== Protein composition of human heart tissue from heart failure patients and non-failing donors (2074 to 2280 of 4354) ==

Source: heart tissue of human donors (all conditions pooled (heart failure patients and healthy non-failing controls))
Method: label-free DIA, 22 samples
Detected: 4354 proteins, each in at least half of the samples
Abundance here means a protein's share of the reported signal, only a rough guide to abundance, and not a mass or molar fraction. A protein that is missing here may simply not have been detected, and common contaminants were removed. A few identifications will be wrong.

TMEM47 Transmembrane protein 47; 17 ppm
PPP2R5D Serine/threonine-protein phosphatase 2A 56 kDa regulatory subunit delta isoform; 17 ppm
SELENOW Selenoprotein W; 17 ppm
USP15 Ubiquitin carboxyl-terminal hydrolase 15; 17 ppm
PLPP3 Phospholipid phosphatase 3; 17 ppm
PRAF2 PRA1 family protein 2; 17 ppm
PITPNA Phosphatidylinositol transfer protein alpha isoform; 17 ppm
MTX1 Metaxin-1; 17 ppm
VASP Vasodilator-stimulated phosphoprotein; 17 ppm
FKBP8 Peptidyl-prolyl cis-trans isomerase FKBP8; 17 ppm
MPV17 Mitochondrial inner membrane protein Mpv17; 17 ppm
CFD Complement factor D; 17 ppm
PPP1R13L RelA-associated inhibitor; 17 ppm
GLIPR2 Golgi-associated plant pathogenesis-related protein 1; 17 ppm
GMPR GMP reductase 1; 17 ppm
U2AF1 Splicing factor U2AF 35 kDa subunit; 17 ppm
EIF1AY Eukaryotic translation initiation factor 1A, Y-chromosomal; 17 ppm
ABI1 Abl interactor 1; 17 ppm
USP7 Ubiquitin carboxyl-terminal hydrolase 7; 17 ppm
NUDT8 Mitochondrial coenzyme A diphosphatase NUDT8; 17 ppm
MRPL39 Large ribosomal subunit protein mL39; 17 ppm
MRPL58 Large ribosomal subunit protein mL62; 17 ppm
SF3B3 Splicing factor 3B subunit 3; 17 ppm
TBC1D4 TBC1 domain family member 4; 17 ppm
MRPL14 Large ribosomal subunit protein uL14m; 17 ppm
KLKB1 Plasma kallikrein; 17 ppm
PUDP Pseudouridine-5'-phosphatase; 17 ppm
CARD19 Caspase recruitment domain-containing protein 19; 17 ppm
MRPL13 Large ribosomal subunit protein uL13m; 17 ppm
TRAPPC5 Trafficking protein particle complex subunit 5; 17 ppm
ESYT2 Extended synaptotagmin-2; 17 ppm
TBCB Tubulin-folding cofactor B; 17 ppm
INPP4B Inositol polyphosphate 4-phosphatase type II; 17 ppm
LGMN Legumain; 17 ppm
ACLY ATP-citrate synthase; 17 ppm
PDGFB Platelet-derived growth factor subunit B; 17 ppm
ARL15 ADP-ribosylation factor-like protein 15; 17 ppm
HBG1 Hemoglobin subunit gamma-1; 17 ppm
SEC61A1 Protein transport protein Sec61 subunit alpha isoform 1; 17 ppm
FAF2 FAS-associated factor 2; 17 ppm
ITGB1BP2 Integrin beta-1-binding protein 2; 17 ppm
MDP1 Magnesium-dependent phosphatase 1; 17 ppm
DHCR7 7-dehydrocholesterol reductase; 17 ppm
NDUFAF7 Protein arginine methyltransferase NDUFAF7, mitochondrial; 17 ppm
HMGCS2 Hydroxymethylglutaryl-CoA synthase, mitochondrial; 17 ppm
SLC30A9 Proton-coupled zinc antiporter SLC30A9, mitochondrial; 17 ppm
S100A11 Protein S100-A11; 17 ppm
DHRS11 Dehydrogenase/reductase SDR family member 11; 17 ppm
HVCN1 Voltage-gated hydrogen channel 1; 17 ppm
PHKB Phosphorylase b kinase regulatory subunit beta; 17 ppm
AGAP5/AGAP9/AGAP7P/… Arf-GAP with GTPase, ANK repeat and PH domain-containing protein 5; 17 ppm
IPO5 Importin-5; 17 ppm
SNRPA U1 small nuclear ribonucleoprotein A; 17 ppm
CSK Tyrosine-protein kinase CSK; 17 ppm
EEFSEC Selenocysteine-specific elongation factor; 17 ppm
USP9X Ubiquitin carboxyl-terminal hydrolase 9X; 17 ppm
MOB2 MOB kinase activator 2; 17 ppm
B2M Beta-2-microglobulin; 17 ppm
PDK3 [Pyruvate dehydrogenase (acetyl-transferring)] kinase isozyme 3, mitochondrial; 17 ppm
HIKESHI Protein Hikeshi; 17 ppm
COX15 Heme A synthase COX15; 17 ppm
TMEM38B Trimeric intracellular cation channel type B; 17 ppm
COPS6 COP9 signalosome complex subunit 6; 17 ppm
MOGS Mannosyl-oligosaccharide glucosidase; 16 ppm
MRPS30 Large ribosomal subunit protein mL65; 16 ppm
CTBP1 C-terminal-binding protein 1; 16 ppm
PARL Presenilin-associated rhomboid-like protein, mitochondrial; 16 ppm
C6orf136 Uncharacterized protein C6orf136; 16 ppm
SF3B2 Splicing factor 3B subunit 2; 16 ppm
MIPEP Mitochondrial intermediate peptidase; 16 ppm
CDC5L Cell division cycle 5-like protein; 16 ppm
FN3KRP Ketosamine-3-kinase; 16 ppm
SSR4 Translocon-associated protein subunit delta; 16 ppm
C8B Complement component C8 beta chain; 16 ppm
CHMP1A Charged multivesicular body protein 1a; 16 ppm
CMAS N-acylneuraminate cytidylyltransferase; 16 ppm
KHSRP Far upstream element-binding protein 2; 16 ppm
DPYSL4 Dihydropyrimidinase-related protein 4; 16 ppm
IFT70A/IFT70B Intraflagellar transport protein 70A; 16 ppm
VSNL1 Visinin-like protein 1; 16 ppm
ITPRIP Inositol 1,4,5-trisphosphate receptor-interacting protein; 16 ppm
GLUL Glutamine synthetase; 16 ppm
EFTUD2 116 kDa U5 small nuclear ribonucleoprotein component; 16 ppm
PLEKHA5 Pleckstrin homology domain-containing family A member 5; 16 ppm
COL4A4 Collagen alpha-4(IV) chain; 16 ppm
DAB2 Disabled homolog 2; 16 ppm
CCDC51 Mitochondrial potassium channel; 16 ppm
RBP7 Retinoid-binding protein 7; 16 ppm
NEK9 Serine/threonine-protein kinase Nek9; 16 ppm
FAM98A Protein FAM98A; 16 ppm
GSK3A Glycogen synthase kinase-3 alpha; 16 ppm
LSM7 U6 snRNA-associated Sm-like protein LSm7; 16 ppm
IGHV5-51 Immunoglobulin heavy variable 5-51; 16 ppm
SLC25A13 Electrogenic aspartate/glutamate antiporter SLC25A13, mitochondrial; 16 ppm
COPB1 Coatomer subunit beta; 16 ppm
CERS2 Ceramide synthase 2; 16 ppm
LRG1 Leucine-rich alpha-2-glycoprotein; 16 ppm
ARL1 ADP-ribosylation factor-like protein 1; 16 ppm
SF1 Splicing factor 1; 16 ppm
MRPL44 Large ribosomal subunit protein mL44; 16 ppm
LAMTOR3 Ragulator complex protein LAMTOR3; 16 ppm
DIP2C Disco-interacting protein 2 homolog C; 16 ppm
UQCC1 Ubiquinol-cytochrome c reductase complex assembly factor 1; 16 ppm
RABL3 Rab-like protein 3; 16 ppm
BTF3 Transcription factor BTF3; 16 ppm
WIPI1 WD repeat domain phosphoinositide-interacting protein 1; 16 ppm
CHDH Choline dehydrogenase, mitochondrial; 16 ppm
CERS6 Ceramide synthase 6; 16 ppm
SH3GLB2 Endophilin-B2; 16 ppm
PISD Phosphatidylserine decarboxylase proenzyme, mitochondrial; 16 ppm
STING1 Stimulator of interferon genes protein; 16 ppm
CUL3 Cullin-3; 16 ppm
LACTB2 Endoribonuclease LACTB2; 16 ppm
FAM120A Constitutive coactivator of PPAR-gamma-like protein 1; 16 ppm
PSPC1 Paraspeckle component 1; 16 ppm
STX4 Syntaxin-4; 16 ppm
NFIA Nuclear factor 1 A-type; 16 ppm
OGFOD3 2-oxoglutarate and iron-dependent oxygenase domain-containing protein 3; 16 ppm
SNRNP200 U5 small nuclear ribonucleoprotein 200 kDa helicase; 16 ppm
MRPL40 Large ribosomal subunit protein mL40; 16 ppm
UGGT1 UDP-glucose:glycoprotein glucosyltransferase 1; 16 ppm
GMPR2 GMP reductase 2; 16 ppm
MRPL4 Large ribosomal subunit protein uL4m; 16 ppm
CPOX Oxygen-dependent coproporphyrinogen-III oxidase, mitochondrial; 16 ppm
PRNP Major prion protein; 16 ppm
EMC6 ER membrane protein complex subunit 6; 16 ppm
IGHV5-10-1 Immunoglobulin heavy variable 5-10-1; 16 ppm
CRELD1 Protein disulfide isomerase CRELD1; 16 ppm
ASPH Aspartyl/asparaginyl beta-hydroxylase; 16 ppm
ARSB Arylsulfatase B; 16 ppm
FAM98B Protein FAM98B; 16 ppm
SNX1 Sorting nexin-1; 16 ppm
SNTB2 Beta-2-syntrophin; 16 ppm
FARS2 Phenylalanine--tRNA ligase, mitochondrial; 16 ppm
CLINT1 Clathrin interactor 1; 15 ppm
GADD45GIP1 Large ribosomal subunit protein mL64; 15 ppm
PRKRA Interferon-inducible double-stranded RNA-dependent protein kinase activator A; 15 ppm
HSPA12A Heat shock 70 kDa protein 12A; 15 ppm
DTD1 D-aminoacyl-tRNA deacylase 1; 15 ppm
GLG1 Golgi apparatus protein 1; 15 ppm
SUGT1 Protein SGT1 homolog; 15 ppm
MXRA5 Matrix-remodeling-associated protein 5; 15 ppm
CFHR2 Complement factor H-related protein 2; 15 ppm
NT5C 5'(3')-deoxyribonucleotidase, cytosolic type; 15 ppm
MAPKAPK3 MAP kinase-activated protein kinase 3; 15 ppm
MRPL2 Large ribosomal subunit protein uL2m; 15 ppm
CMC4 Cx9C motif-containing protein 4; 15 ppm
U2AF2 Splicing factor U2AF 65 kDa subunit; 15 ppm
DNAJA1 DnaJ homolog subfamily A member 1; 15 ppm
RAB5C Ras-related protein Rab-5C; 15 ppm
F11R Junctional adhesion molecule A; 15 ppm
PRKAA1 5'-AMP-activated protein kinase catalytic subunit alpha-1; 15 ppm
EMC8 ER membrane protein complex subunit 8; 15 ppm
HSPA6 Heat shock 70 kDa protein 6; 15 ppm
TMEM223 Transmembrane protein 223; 15 ppm
SCRN2 Secernin-2; 15 ppm
MOB4 MOB-like protein phocein; 15 ppm
ALDH1L1 Cytosolic 10-formyltetrahydrofolate dehydrogenase; 15 ppm
MGLL Monoglyceride lipase; 15 ppm
SRPRB Signal recognition particle receptor subunit beta; 15 ppm
PDAP1 28 kDa heat- and acid-stable phosphoprotein; 15 ppm
STOML2 Stomatin-like protein 2, mitochondrial; 15 ppm
DYNLT1 Dynein light chain Tctex-type 1; 15 ppm
A0A0G2JRQ6 Ig-like domain-containing protein; 15 ppm
GPAA1 GPI-anchor transamidase component GPAA1; 15 ppm
GIMAP1 GTPase IMAP family member 1; 15 ppm
SLC20A2 Sodium-dependent phosphate transporter 2; 15 ppm
SPPL2A Signal peptide peptidase-like 2A; 15 ppm
MATN2 Matrilin-2; 15 ppm
GAMT Guanidinoacetate N-methyltransferase; 15 ppm
PIN4 Peptidyl-prolyl cis-trans isomerase NIMA-interacting 4; 15 ppm
HTRA2 Serine protease HTRA2, mitochondrial; 15 ppm
LARS2 Leucine--tRNA ligase, mitochondrial; 15 ppm
GPAT3 Glycerol-3-phosphate acyltransferase 3; 15 ppm
SCRN3 Secernin-3; 15 ppm
FLOT2 Flotillin-2; 15 ppm
ABCF1 ATP-binding cassette sub-family F member 1; 15 ppm
COPS5 COP9 signalosome complex subunit 5; 15 ppm
TAMM41 Phosphatidate cytidylyltransferase, mitochondrial; 15 ppm
SERPINB9 Serpin B9; 15 ppm
SLC25A22 Mitochondrial glutamate carrier 1; 15 ppm
TP53I3 Quinone oxidoreductase PIG3; 15 ppm
CBX3 Chromobox protein homolog 3; 15 ppm
VLDLR Very low-density lipoprotein receptor; 15 ppm
TPPP3 Tubulin polymerization-promoting protein family member 3; 15 ppm
RBM8A RNA-binding protein 8A; 15 ppm
ERCC6L DNA excision repair protein ERCC-6-like; 15 ppm
CFHR3 Complement factor H-related protein 3; 15 ppm
STUB1 E3 ubiquitin-protein ligase CHIP; 15 ppm
PPME1 Protein phosphatase methylesterase 1; 15 ppm
HEXA Beta-hexosaminidase subunit alpha; 15 ppm
TIAL1 Nucleolysin TIAR; 15 ppm
SLC25A31 ADP/ATP translocase 4; 15 ppm
SLPI Antileukoproteinase; 15 ppm
ACSL4 Long-chain-fatty-acid--CoA ligase 4; 15 ppm
XPNPEP3 Xaa-Pro aminopeptidase 3; 15 ppm
LSM8 U6 snRNA-associated Sm-like protein LSm8; 15 ppm
CUL1 Cullin-1; 15 ppm
TUBG1 Tubulin gamma-1 chain; 15 ppm
AP3M1 AP-3 complex subunit mu-1; 15 ppm
SRP9 Signal recognition particle 9 kDa protein; 15 ppm
DNAJB11 DnaJ homolog subfamily B member 11; 15 ppm
VPS39 Vam6/Vps39-like protein; 15 ppm
SQSTM1 Sequestosome-1; 15 ppm
NCSTN Nicastrin; 15 ppm
DCAF6 DDB1- and CUL4-associated factor 6; 15 ppm
RBBP9 Serine hydrolase RBBP9; 15 ppm